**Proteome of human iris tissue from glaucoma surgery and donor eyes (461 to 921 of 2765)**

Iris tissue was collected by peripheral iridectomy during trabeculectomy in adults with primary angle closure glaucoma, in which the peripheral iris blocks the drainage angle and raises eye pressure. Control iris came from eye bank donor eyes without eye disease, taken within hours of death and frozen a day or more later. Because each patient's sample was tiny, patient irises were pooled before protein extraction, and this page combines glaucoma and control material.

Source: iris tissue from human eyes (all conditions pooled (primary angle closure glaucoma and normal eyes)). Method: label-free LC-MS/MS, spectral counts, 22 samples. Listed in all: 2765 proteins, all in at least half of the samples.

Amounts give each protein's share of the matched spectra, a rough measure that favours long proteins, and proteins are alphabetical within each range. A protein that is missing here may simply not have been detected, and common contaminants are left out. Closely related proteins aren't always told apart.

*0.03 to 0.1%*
Symbol	Protein name
AARS1	Alanine--tRNA ligase, cytoplasmic
ABHD10	Palmitoyl-protein thioesterase ABHD10, mitochondrial
ACAA2	3-ketoacyl-CoA thiolase, mitochondrial
ACAD9	Complex I assembly factor ACAD9, mitochondrial
ACAT2	Acetyl-CoA acetyltransferase, cytosolic
ACLY	ATP-citrate synthase
ACOT9	Acyl-coenzyme A thioesterase 9, mitochondrial
ACP2	Lysosomal acid phosphatase
ACSF2	Medium-chain acyl-CoA ligase ACSF2, mitochondrial
ACSL1	Long-chain-fatty-acid--CoA ligase 1
ACSL3	Fatty acid CoA ligase Acsl3
ACSS3	Acyl-CoA synthetase short-chain family member 3, mitochondrial
ACTR1B	Beta-centractin
ACTR2	Actin-related protein 2
ADAMTSL5	ADAMTS-like protein 5
AFG3L2	Mitochondrial inner membrane m-AAA protease component AFG3L2
AHCY	Adenosylhomocysteinase
AHCYL1/AHCYL2	S-adenosylhomocysteine hydrolase-like protein 1
AIFM1	Apoptosis-inducing factor 1, mitochondrial
AK1	Adenylate kinase isoenzyme 1
AK2	Adenylate kinase 2, mitochondrial
AK3	GTP:AMP phosphotransferase AK3, mitochondrial
AKR1B1	Aldo-keto reductase family 1 member B1
AKR1C3	Aldo-keto reductase family 1 member C3
AKR7A2	Aflatoxin B1 aldehyde reductase member 2
ALDH1L1	Cytosolic 10-formyltetrahydrofolate dehydrogenase
ALDH3A2	Aldehyde dehydrogenase family 3 member A2
ALDH6A1	Methylmalonate-semialdehyde/malonate-semialdehyde dehydrogenase [acylating], mitochondrial
AMPD2	AMP deaminase 2
ANK2	Ankyrin-2
ANXA7	Annexin A7
AP1B1	AP-1 complex subunit beta-1
AP2M1	AP-2 complex subunit mu
AP3B1	AP-3 complex subunit beta-1
AP3D1	AP-3 complex subunit delta-1
APEH	Acylamino-acid-releasing enzyme
APMAP	Adipocyte plasma membrane-associated protein
APOA1	Apolipoprotein A-I
APOE	Apolipoprotein E
ARCN1	Coatomer subunit delta
ARF1/ARF3	ADP-ribosylation factor 1
ARF4	ADP-ribosylation factor 4
ARF6	ADP-ribosylation factor 6
ARHGAP1	Rho GTPase-activating protein 1
ARL8A	ADP-ribosylation factor-like protein 8A
ARPC1B	Actin-related protein 2/3 complex subunit 1B
ARPC2	Actin-related protein 2/3 complex subunit 2
ARRB1	Beta-arrestin-1
ASAH1	Acid ceramidase
ATP1A2	Sodium/potassium-transporting ATPase subunit alpha-2
ATP1B3	Sodium/potassium-transporting ATPase subunit beta-3
ATP5F1C	ATP synthase F(1) complex subunit gamma, mitochondrial
ATP5PB	ATP synthase peripheral stalk subunit b, mitochondrial
ATP5PD	ATP synthase peripheral stalk subunit d, mitochondrial
ATP6V1H	V-type proton ATPase subunit H
BDH2	3-hydroxybutyrate dehydrogenase type 2
BLVRA	Biliverdin reductase A
BST1	ADP-ribosyl cyclase/cyclic ADP-ribose hydrolase 2
C14orf166	UPF0568 protein C14orf166
C1QBP	Complement component 1 Q subcomponent-binding protein, mitochondrial
CA1	Carbonic anhydrase 1
CALU	Calumenin
CAMK2D	Calcium/calmodulin-dependent protein kinase type II subunit delta
CAPN5	Calpain-5
CAPNS1	Calpain small subunit 1
CAPZA1	F-actin-capping protein subunit alpha-1
CAT	Catalase
CCT5	T-complex protein 1 subunit epsilon
CD14	Monocyte differentiation antigen CD14
CD44	CD44 antigen
CD81	CD81 antigen
CDH2	Cadherin-2
CDH6	Cadherin-6
CDK5RAP3	CDK5 regulatory subunit-associated protein 3
CDS2	Phosphatidate cytidylyltransferase 2
CFL2	Cofilin-2
CHP1	Calcineurin B homologous protein 1
CLCN7	H(+)/Cl(-) exchange transporter 7
CLIC4	Chloride intracellular channel protein 4
CNN1	Calponin-1
CNN3	Calponin-3
COL16A1	Collagen alpha-1(XVI) chain
COL1A1	Collagen alpha-1(I) chain
COPB1	Coatomer subunit beta
COPG1	Coatomer subunit gamma-1
COPS4	COP9 signalosome complex subunit 4
CORO1B	Coronin-1B
CORO1C	Coronin-1C
COX6B1	Cytochrome c oxidase subunit 6B1
CPA6	Carboxypeptidase A6
CPNE1	Copine-1
CRYL1	Lambda-crystallin homolog
CS	Citrate synthase, mitochondrial
CSRP1	Cysteine and glycine-rich protein 1
CTSZ	Cathepsin Z
CYBRD1	Plasma membrane ascorbate-dependent reductase CYBRD1
CYC1	Cytochrome c1, heme protein, mitochondrial
CYP27A1	Sterol 26-hydroxylase, mitochondrial
DAG1	Dystroglycan 1
DCAKD	Dephospho-CoA kinase domain-containing protein
DCT	L-dopachrome tautomerase
DCXR	L-xylulose reductase
DDAH1	N(G),N(G)-dimethylarginine dimethylaminohydrolase 1
DDAH2	Putative hydrolase DDAH2
DDOST	Dolichyl-diphosphooligosaccharide--protein glycosyltransferase 48 kDa subunit
DDRGK1	DDRGK domain-containing protein 1
DDX5	Probable ATP-dependent RNA helicase DDX5
DDX6	Probable ATP-dependent RNA helicase DDX6
DHRS1	Dehydrogenase/reductase SDR family member 1
DHRS7	Dehydrogenase/reductase SDR family member 7
DLAT	Dihydrolipoyllysine-residue acetyltransferase component of pyruvate dehydrogenase complex, mitochondrial
DLD	Dihydrolipoyl dehydrogenase, mitochondrial
DLST	Dihydrolipoyllysine-residue succinyltransferase component of 2-oxoglutarate dehydrogenase complex, mitochondrial
DMD	Dystrophin
DNAJC5	DnaJ homolog subfamily C member 5
DNM1L	Dynamin-1-like protein
DNM2	Dynamin-2
DNPEP	Aspartyl aminopeptidase
DPP7	Dipeptidyl peptidase 2
DPYD	Dihydropyrimidine dehydrogenase [NADP(+)]
DSTN	Destrin
DTNA	Dystrobrevin alpha
DYNC1I2	Cytoplasmic dynein 1 intermediate chain 2
ECH1	Delta(3,5)-Delta(2,4)-dienoyl-CoA isomerase, mitochondrial
EEF1G	Elongation factor 1-gamma
EGFL7	Epidermal growth factor-like protein 7
EGFR	Epidermal growth factor receptor
EHD1	EH domain-containing protein 1
EHD4	EH domain-containing protein 4
EIF2S1	Eukaryotic translation initiation factor 2 subunit 1
EIF2S3	Eukaryotic translation initiation factor 2 subunit 3
EIF3E	Eukaryotic translation initiation factor 3 subunit E
EIF3F	Eukaryotic translation initiation factor 3 subunit F
EIF3I	Eukaryotic translation initiation factor 3 subunit I
EIF3L	Eukaryotic translation initiation factor 3 subunit L
EIF4A2	Eukaryotic initiation factor 4A-II
EIF4A3	Eukaryotic initiation factor 4A-III
EIF5A	Eukaryotic translation initiation factor 5A-1
ELAVL1	ELAV-like protein 1
EMC1	ER membrane protein complex subunit 1
EML2	Echinoderm microtubule-associated protein-like 2
ENDOD1	Endonuclease domain-containing 1 protein
EPB41L1	Band 4.1-like protein 1
EPS15L1	Epidermal growth factor receptor substrate 15-like 1
ERAP1	Endoplasmic reticulum aminopeptidase 1
ERGIC1	Endoplasmic reticulum-Golgi intermediate compartment protein 1
ERO1A	ERO1-like protein alpha
ERP29	Endoplasmic reticulum resident protein 29
ERP44	Endoplasmic reticulum resident protein 44
ESYT2	Extended synaptotagmin-2
ETF1	Eukaryotic peptide chain release factor subunit 1
ETFA	Electron transfer flavoprotein subunit alpha, mitochondrial
ETFB	Electron transfer flavoprotein subunit beta
EZR	Ezrin
F13A1	Coagulation factor XIII A chain
FABP5	Fatty acid-binding protein 5
FASN	Fatty acid synthase
FBP2	Fructose-1,6-bisphosphatase isozyme 2
FBXO2	F-box only protein 2
FH	Fumarate hydratase, mitochondrial
FHL1	Four and a half LIM domains protein 1
FLII	Protein flightless-1 homolog
G6PD	Glucose-6-phosphate 1-dehydrogenase
GGT5	Glutathione hydrolase 5 proenzyme
GNA11	Guanine nucleotide-binding protein subunit alpha-11
GNA13	Guanine nucleotide-binding protein subunit alpha-13
GNAQ	Guanine nucleotide-binding protein G(q) subunit alpha
GNB2	Guanine nucleotide-binding protein G(I)/G(S)/G(T) subunit beta-2
GNPDA1	Glucosamine-6-phosphate deaminase 1
GOT1	Aspartate aminotransferase, cytoplasmic
GPD2	Glycerol-3-phosphate dehydrogenase, mitochondrial
GPX1	Glutathione peroxidase 1
GRHPR	Glyoxylate reductase/hydroxypyruvate reductase
GSR	Glutathione reductase, mitochondrial
GSS	Glutathione synthetase
GSTM2	Glutathione S-transferase Mu 2
GYS1	Glycogen [starch] synthase, muscle
H2BC3/H2BC11/H2BC17/…	Histone H2B type 1-B
H6PD	GDH/6PGL endoplasmic bifunctional protein
HADH	Hydroxyacyl-coenzyme A dehydrogenase, mitochondrial
HBD	Hemoglobin subunit delta
HDLBP	Vigilin
HEXB	Beta-hexosaminidase subunit beta
HIBCH	3-hydroxyisobutyryl-CoA hydrolase, mitochondrial
HLA-A	HLA class I histocompatibility antigen, A alpha chain
HLA-B	HLA class I histocompatibility antigen, B alpha chain
HLA-DRB1	HLA class II histocompatibility antigen, DRB1 beta chain
HMGB1	High mobility group protein B1
HNRNPA1	Heterogeneous nuclear ribonucleoprotein A1
HNRNPA2B1	Heterogeneous nuclear ribonucleoproteins A2/B1
HNRNPA3	Heterogeneous nuclear ribonucleoprotein A3
HNRNPC	Heterogeneous nuclear ribonucleoproteins C1/C2
HNRNPH1	Heterogeneous nuclear ribonucleoprotein H
HNRNPL	Heterogeneous nuclear ribonucleoprotein L
HNRNPR	Heterogeneous nuclear ribonucleoprotein R
HNRNPUL2	Heterogeneous nuclear ribonucleoprotein U-like protein 2
HP	Haptoglobin
HP1BP3	Heterochromatin protein 1-binding protein 3
HSD17B12	Very-long-chain 3-oxoacyl-CoA reductase
HSD17B8	(3R)-3-hydroxyacyl-CoA dehydrogenase
HSPA12A	Heat shock 70 kDa protein 12A
HSPA2	Heat shock-related 70 kDa protein 2
IARS1	Isoleucine--tRNA ligase, cytoplasmic
IARS2	Isoleucine--tRNA ligase, mitochondrial
ICAM1	Intercellular adhesion molecule 1
IDH3A	Isocitrate dehydrogenase [NAD] subunit alpha, mitochondrial
IDH3G	Isocitrate dehydrogenase [NAD] subunit gamma, mitochondrial
IGF2R	Cation-independent mannose-6-phosphate receptor
IGHA1	Immunoglobulin heavy constant alpha 1
IGKC	Immunoglobulin kappa constant
IGSF8	Immunoglobulin superfamily member 8
ILK	Scaffold protein ILK
IMPA1	Inositol monophosphatase 1
INF2	Inverted formin-2
ISYNA1	Inositol-3-phosphate synthase 1
ITGA1	Integrin alpha-1
ITGA3	Integrin alpha-3
ITGA7	Integrin alpha-7
ITGB2	Integrin beta-2
ITGB5	Integrin beta-5
IVD	Isovaleryl-CoA dehydrogenase, mitochondrial
JUP	Junction plakoglobin
KARS1	Lysine--tRNA ligase
KHSRP	Far upstream element-binding protein 2
KRT19	Keratin, type I cytoskeletal 19
KRT8	Keratin, type II cytoskeletal 8
LAMP1	Lysosome-associated membrane glycoprotein 1
LARS1	Leucine--tRNA ligase, cytoplasmic
LGALS3	Galectin-3
LMOD1	Leiomodin-1
LPP	Lipoma-preferred partner
LRRC59	Leucine-rich repeat-containing protein 59
LSAMP	Limbic system-associated membrane protein
LSS	Lanosterol synthase
MACF1	Microtubule-actin cross-linking factor 1, isoforms 1/2/3/4/5
MAPRE1	Microtubule-associated protein RP/EB family member 1
MATN2	Matrilin-2
MECP2	Methyl-CpG-binding protein 2
METTL7A	Methyltransferase-like protein 7A
MFGE8	Lactadherin
MGST3	Glutathione S-transferase 3, mitochondrial
MLEC	Malectin
MRVI1	Protein MRVI1
MTCH2	Mitochondrial carrier homolog 2
MTDH	Protein LYRIC
MYL12A/MYL12B	Myosin regulatory light chain 12A
MYO1B	Unconventional myosin-Ib
MYO7A	Unconventional myosin-VIIa
NAP1L4	Nucleosome assembly protein 1-like 4
NAPRT	Nicotinate phosphoribosyltransferase
NARS1	Asparagine--tRNA ligase, cytoplasmic
NCAM1	Neural cell adhesion molecule 1
NCKAP1	Nck-associated protein 1
NDRG1	Protein NDRG1
NDUFA10	NADH dehydrogenase [ubiquinone] 1 alpha subcomplex subunit 10, mitochondrial
NDUFA9	NADH dehydrogenase [ubiquinone] 1 alpha subcomplex subunit 9, mitochondrial
NDUFS3	NADH dehydrogenase [ubiquinone] iron-sulfur protein 3, mitochondrial
NES	Nestin
NHERF1	Na(+)/H(+) exchange regulatory cofactor NHE-RF1
NOMO1/NOMO2/NOMO3	BOS complex subunit NOMO1
NOP56	Nucleolar protein 56
NPM1	Nucleophosmin
NPTN	Neuroplastin
NSF	Vesicle-fusing ATPase
NSFL1C	NSFL1 cofactor p47
NUCB1	Nucleobindin-1
OGN	Mimecan
OLA1	Obg-like ATPase 1
OLFML3	Olfactomedin-like protein 3
OPTC	Opticin
OTUB1	Ubiquitin thioesterase OTUB1
OXSR1	Serine/threonine-protein kinase OSR1
P2RX4	P2X purinoceptor 4
P2RX7	P2X purinoceptor 7
PA2G4	Proliferation-associated protein 2G4
PAFAH1B1	Platelet-activating factor acetylhydrolase IB subunit beta
PAICS	Bifunctional phosphoribosylaminoimidazole carboxylase/phosphoribosylaminoimidazole succinocarboxamide synthetase
PARP1	Poly [ADP-ribose] polymerase 1
PARVA	Alpha-parvin
PBXIP1	Pre-B-cell leukemia transcription factor-interacting protein 1
PC	Pyruvate carboxylase, mitochondrial
PCCB	Propionyl-CoA carboxylase beta chain, mitochondrial
PCMT1	Protein-L-isoaspartate(D-aspartate) O-methyltransferase
PDCD4	Programmed cell death protein 4
PDCD6	Programmed cell death protein 6
PDHA1	Pyruvate dehydrogenase E1 component subunit alpha, somatic form, mitochondrial
PDLIM3	PDZ and LIM domain protein 3
PDXK	Pyridoxal kinase
PEA15	Astrocytic phosphoprotein PEA-15
PEPD	Xaa-Pro dipeptidase
PGLS	6-phosphogluconolactonase
PGRMC2	Membrane-associated progesterone receptor component 2
PI4K2A	Phosphatidylinositol 4-kinase type 2-alpha
PITRM1	Presequence protease, mitochondrial
PKP2	Plakophilin-2
PKP4	Plakophilin-4
PLCD1	1-phosphatidylinositol 4,5-bisphosphate phosphodiesterase delta-1
PLD3	5'-3' exonuclease PLD3
PLIN4	Perilipin-4
PLXNB2	Plexin-B2
PLXNC1	Plexin-C1
PMEL	Melanocyte protein PMEL
PNPLA6	Patatin-like phospholipase domain-containing protein 6
POR	NADPH--cytochrome P450 reductase
PPA2	Inorganic pyrophosphatase 2, mitochondrial
PPIB	Peptidyl-prolyl cis-trans isomerase B
PPP1R12A	Protein phosphatase 1 regulatory subunit 12A
PRDX2	Peroxiredoxin-2
PRDX4	Peroxiredoxin-4
PREP	Prolyl endopeptidase
PRKAR1A	cAMP-dependent protein kinase type I-alpha regulatory subunit
PRKAR2A	cAMP-dependent protein kinase type II-alpha regulatory subunit
PRPF19	Pre-mRNA-processing factor 19
PSAT1	Phosphoserine aminotransferase
PSMA1	Proteasome subunit alpha type-1
PSMA4	Proteasome subunit alpha type-4
PSMA5	Proteasome subunit alpha type-5
PSMA6	Proteasome subunit alpha type-6
PSMA7	Proteasome subunit alpha type-7
PSMB2	Proteasome subunit beta type-2
PSMB5	Proteasome subunit beta type-5
PSMC1	26S proteasome regulatory subunit 4
PSMC3	26S proteasome regulatory subunit 6A
PSMC4	26S proteasome regulatory subunit 6B
PSMC5	26S proteasome regulatory subunit 8
PSMD12	26S proteasome non-ATPase regulatory subunit 12
PSMD13	26S proteasome non-ATPase regulatory subunit 13
PSMD6	26S proteasome non-ATPase regulatory subunit 6
PSME1	Proteasome activator complex subunit 1
PTGFRN	Prostaglandin F2 receptor negative regulator
PTGR1	Prostaglandin reductase 1
PTK7	Inactive tyrosine-protein kinase 7
PTMA	Prothymosin alpha
PURA	Transcriptional activator protein Pur-alpha
QARS1	Glutamine--tRNA ligase
QDPR	Dihydropteridine reductase
RAB10	Ras-related protein Rab-10
RAB11B	Ras-related protein Rab-11B
RAB18	Ras-related protein Rab-18
RAB1A	Ras-related protein Rab-1A
RAB1B	Ras-related protein Rab-1B
RAB21	Ras-related protein Rab-21
RAB32	Ras-related protein Rab-32
RAB38	Ras-related protein Rab-38
RAB5B	Ras-related protein Rab-5B
RAB5C	Ras-related protein Rab-5C
RAB8A	Ras-related protein Rab-8A
RAD23B	UV excision repair protein RAD23 homolog B
RALA	Ras-related protein Ral-A
RAN	GTP-binding nuclear protein Ran
RAP1B	Ras-related protein Rap-1b
RDX	Radixin
RHOG	Rho-related GTP-binding protein RhoG
RNASET2	Ribonuclease T2
RPL12	Large ribosomal subunit protein uL11
RPL23A	Large ribosomal subunit protein uL23
RPL3	Large ribosomal subunit protein uL3
RPL30	Large ribosomal subunit protein eL30
RPL5	Large ribosomal subunit protein uL18
RPL7A	Large ribosomal subunit protein eL8
RPL9	Large ribosomal subunit protein uL6
RPLP2	Large ribosomal subunit protein P2
RPS12	Small ribosomal subunit protein eS12
RPS17	Small ribosomal subunit protein eS17
RPS18	Small ribosomal subunit protein uS13
RPS2	Small ribosomal subunit protein uS5
RPS3	Small ribosomal subunit protein uS3
RPS3A	Small ribosomal subunit protein eS1
RPS4X	Small ribosomal subunit protein eS4, X isoform
RPS5	Small ribosomal subunit protein uS7
RPS8	Small ribosomal subunit protein eS8
RPS9	Small ribosomal subunit protein uS4
RPSA	Small ribosomal subunit protein uS2
RRAS	Ras-related protein R-Ras
RTCB	RNA-splicing ligase RtcB homolog
S100A1	Protein S100-A1
S100B	Protein S100-B
SACM1L	Phosphatidylinositol-3-phosphatase SAC1
SAMM50	Sorting and assembly machinery component 50 homolog
SARS1	Serine--tRNA ligase, cytoplasmic
SBDS	Ribosome maturation protein SBDS
SCARB2	Lysosome membrane protein 2
SCFD1	Sec1 family domain-containing protein 1
SCP2	Non-specific lipid-transfer protein
SCRN1	Secernin-1
SEC22B	Vesicle-trafficking protein SEC22b
SEC23A	Protein transport protein Sec23A
SERPINA1	Alpha-1-antitrypsin
SERPINB9	Serpin B9
SF3A1	Splicing factor 3A subunit 1
SF3B3	Splicing factor 3B subunit 3
SFPQ	Splicing factor, proline- and glutamine-rich
SFXN1	Sideroflexin-1
SFXN3	Sideroflexin-3
SGCD	Delta-sarcoglycan
SH3BGRL	Adapter SH3BGRL
SKP1	S-phase kinase-associated protein 1
SLC25A3	Phosphate carrier protein, mitochondrial
SLC27A1	Long-chain fatty acid transport protein 1
SLC2A1	Solute carrier family 2, facilitated glucose transporter member 1
SLC2A13	Proton myo-inositol cotransporter
SLC4A1	Band 3 anion transport protein
SMC3	Structural maintenance of chromosomes protein 3
SNCG	Gamma-synuclein
SNRPA1	U2 small nuclear ribonucleoprotein A'
SNX1	Sorting nexin-1
SNX5	Sorting nexin-5
SNX9	Sorting nexin-9
SOD1	Superoxide dismutase [Cu-Zn]
SORBS3	Vinexin
SORT1	Sortilin
SPON1	Spondin-1
SRI	Sorcin
ST13	Hsc70-interacting protein
STAT3	Signal transducer and activator of transcription 3
STING1	Stimulator of interferon genes protein
STT3B	Dolichyl-diphosphooligosaccharide--protein glycosyltransferase subunit STT3B
STX7	Syntaxin-7
SUCLA2	Succinate--CoA ligase [ADP-forming] subunit beta, mitochondrial
SUCLG1	Succinate--CoA ligase [ADP/GDP-forming] subunit alpha, mitochondrial
SUN1	SUN domain-containing protein 1
SUN2	SUN domain-containing protein 2
TALDO1	Transaldolase
TGFB1I1	Transforming growth factor beta-1-induced transcript 1 protein
TIMM50	Mitochondrial import inner membrane translocase subunit TIM50
TMED10	Transmembrane emp24 domain-containing protein 10
TMEM43	Transmembrane protein 43
TMOD3	Tropomodulin-3
TNPO1	Transportin-1
TOM1	Target of Myb1 membrane trafficking protein
TOMM70	Mitochondrial import receptor subunit TOM70
TOR1AIP1	Torsin-1A-interacting protein 1
TPD52L2	Tumor protein D54
TPM3	Tropomyosin alpha-3 chain
TPP2	Tripeptidyl-peptidase 2
TPSAB1/TPSB2	Tryptase alpha/beta-1
TRIM25	E3 ubiquitin/ISG15 ligase TRIM25
TRIM28	Transcription intermediary factor 1-beta
TSN	Translin
TUBA4A	Tubulin alpha-4A chain
TUBB4A	Tubulin beta-4A chain
TXNL1	Thioredoxin-like protein 1
UBA52/RPS27A/UBB/…	Ubiquitin-ribosomal protein eL40 fusion protein
UFL1	E3 UFM1-protein ligase 1
UGDH	UDP-glucose 6-dehydrogenase
UPF1	Regulator of nonsense transcripts 1
UQCRFS1	Cytochrome b-c1 complex subunit Rieske, mitochondrial
USO1	General vesicular transport factor p115
USP14	Ubiquitin carboxyl-terminal hydrolase 14
VAC14	Protein VAC14 homolog
VAT1L	Synaptic vesicle membrane protein VAT-1 homolog-like
VTN	Vitronectin
WDFY1	WD repeat and FYVE domain-containing protein 1
WFS1	Wolframin
WNT2B	Protein Wnt-2b
WNT6	Protein Wnt-6
XPO1	Exportin-1
YBX1	Y-box-binding protein 1
YWHAG	14-3-3 protein gamma
YWHAH	14-3-3 protein eta
ZYX	Zyxin